fas Probable fatty acid synthase Fas (Fatty acid synthetase) in Mycobacterium tuberculosis [P95029]

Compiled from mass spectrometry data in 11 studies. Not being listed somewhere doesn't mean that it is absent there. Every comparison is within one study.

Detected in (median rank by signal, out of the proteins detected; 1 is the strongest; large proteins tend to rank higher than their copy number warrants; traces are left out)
- cultured cells [rank 110 of 2100 (10 studies, middle half 47 to 210)]

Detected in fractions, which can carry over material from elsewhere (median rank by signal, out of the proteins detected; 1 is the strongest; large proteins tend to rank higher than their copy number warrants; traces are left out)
- cultured cells, inner membrane domain [rank 11 of 570 (1 study)]
- cultured cells, culture medium [rank 160 of 780 (1 study)]

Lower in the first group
- cell lysate of Mycobacterium tuberculosis clinical isolate S169 cultures | acid stress pH 4.5 vs pH 6.5 | 2.7-fold (n=3)